PA 40:6

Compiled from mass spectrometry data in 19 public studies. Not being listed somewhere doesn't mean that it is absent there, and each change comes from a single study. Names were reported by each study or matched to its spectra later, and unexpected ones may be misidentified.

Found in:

sciatic nerve (Mus musculus); 3 studies
blood plasma (Mus musculus); 3 studies
liver (Mus musculus); 3 studies
kidney (Mus musculus); 2 studies
liver (Homo sapiens); 1 study
blood plasma (Homo sapiens); 1 study
HT-1080 cells (Homo sapiens); 1 study
retina (Mus musculus); 1 study
dorsal root ganglion (Mus musculus); 1 study
cerebral cortex (Mus musculus); 1 study
RAW264.7 cells (Mus musculus); 1 study
entorhinal cortex (Mus musculus); 1 study
primary visual cortex (Mus musculus); 1 study
cortical neurons (Mus musculus); 1 study
CH12 cells (Mus musculus); 1 study
brain (Mus musculus); 1 study
spinal cord (Mus musculus); 1 study
Neuro2A cells (Mus musculus); 1 study
heart ventricle (Mus musculus); 1 study

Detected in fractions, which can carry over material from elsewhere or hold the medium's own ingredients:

RAW264.7 cells, dense microsomes (Mus musculus); 1 study
RAW264.7 cells, nucleus (Mus musculus); 1 study
RAW264.7 cells, plasma membrane (Mus musculus); 1 study
kidney cortex, mitochondria (Rattus norvegicus); 1 study

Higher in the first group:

in vitro LPS-activated splenic B cells from mice | dominant-negative Twinkle (K320E) vs Cre control | 2× (n=7)
dorsal root ganglia of male C57BL/6 mice | diet reversal to 10% fat vs continued high-fat diet, at 24 weeks | 1.7× (n=10)
spinal cord of Plp1-iCKO-Myrf mice | Cre-positive (Myrf loss) vs Cre-negative, 18 weeks after tamoxifen | 2.4× (n=8)
spinal cord of Plp1-iCKO-Myrf mice | Cre-positive (Myrf loss) vs Cre-negative, 24 weeks after tamoxifen | 2.3× (n=3)

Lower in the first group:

blood plasma of 26-week-old female mice | alkylglycerol diet vs standard chow, in dilated cardiomyopathy | 1.9× (n=7)
cerebral cortex of male C57BL/6J mice | aged (112 weeks) vs young (8 weeks) | 1.5× (n=5)